Beta-2-glycoprotein 1 (APOH), Equus caballus [F6Z041]

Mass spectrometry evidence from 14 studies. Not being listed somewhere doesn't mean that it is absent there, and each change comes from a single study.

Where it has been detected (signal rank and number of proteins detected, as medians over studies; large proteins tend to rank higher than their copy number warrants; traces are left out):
superficial digital flexor tendon  #110 of 4600 (1 study)
blood serum  #16 of 66 (1 study)
deep digital flexor tendon  #130 of 3900 (1 study)
common digital extensor tendon  #130 of 3800 (1 study)
dental pulp  #70 of 880 (1 study)
synovial fluid  #63 of 420 (2 studies, 33 to 93)
blood plasma  #34 of 110 (2 studies, 25 to 43)
peritoneal fluid  #41 of 100 (1 study)
articular cartilage  #350 of 3000 (1 study)
endometrium  #340 of 2000 (1 study)
left atrium  #540 of 3100 (3 studies, 490 to 680)
right atrium  #700 of 3900 (2 studies, 690 to 720)
right ventricle  #770 of 4600 (1 study)
left ventricle  #1100 of 3600 (2 studies, 920 to 1200)

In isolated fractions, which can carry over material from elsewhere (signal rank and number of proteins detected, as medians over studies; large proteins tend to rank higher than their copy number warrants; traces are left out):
blood plasma, depleted of abundant proteins  #110 of 930 (1 study)